# PC Pyruvate carboxylase, mitochondrial, Bos taurus

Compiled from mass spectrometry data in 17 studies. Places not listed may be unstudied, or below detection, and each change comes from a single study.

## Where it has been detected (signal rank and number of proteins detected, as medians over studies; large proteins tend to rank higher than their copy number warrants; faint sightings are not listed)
* kidney [no. 15 of 5200 (1 study)]
* arcuate nucleus [no. 170 of 4300 (1 study)]
* blastocyst [no. 210 of 2200 (2 studies, 87 to 340)]
* cumulus cells [no. 330 of 2100 (1 study)]
* anterior pituitary [no. 480 of 3800 (1 study)]
* granulosa cells [no. 520 of 4100 (1 study)]
* endometrial epithelial cells [no. 370 of 1700 (1 study)]
* MDBK cells (Bos taurus with Caprine alphaherpesvirus 1) [no. 520 of 3100 (1 study)]
* MDBK cells [no. 520 of 3100 (1 study)]
* cerebral cortex [no. 560 of 1200 (1 study)]
* testis [no. 1200 of 4400 (1 study)]
* sperm [no. 820 of 2100 (2 studies, 590 to 1000)]
* 8-12 cell embryo [no. 790 of 1600 (1 study)]
* myoblasts [no. 1800 of 4800 (1 study)]

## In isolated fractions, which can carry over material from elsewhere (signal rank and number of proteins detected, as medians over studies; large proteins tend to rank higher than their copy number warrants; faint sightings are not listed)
* liver, membranes [no. 170 of 1000 (1 study)]

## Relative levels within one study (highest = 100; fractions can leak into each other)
* blastocyst 100, 8-12 cell embryo 11, 4-6 cell embryo 8

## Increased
* estrous cycle day 8-12 vs day 5-7 [corpus luteum of German Fleckvieh dairy cows]: 5x (n=8)
* blastocyst vs 8-12 cell stage [pools of 4 in vivo-developed embryos from Holstein donor cows]: quantified only in blastocyst (n=4)
* conventional differentiation medium vs undifferentiated myoblasts in myoblast medium [primary bovine myoblast lines derived from skeletal muscle and expanded in culture]: 1.4x (n=2)